# Oryza sativa Ras-related protein RGP1 (RGP1) [P25766]

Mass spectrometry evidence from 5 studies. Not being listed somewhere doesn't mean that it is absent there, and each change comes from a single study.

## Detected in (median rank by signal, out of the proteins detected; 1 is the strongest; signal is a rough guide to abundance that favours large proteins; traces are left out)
• leaf	rank 1500 of 6200 (5 studies, 990 to 4400)
• seed	rank 1700 of 6000 (1 study)
• leaf (Oryza sativa with Magnaporthe oryzae)	rank 1600 of 2300 (1 study)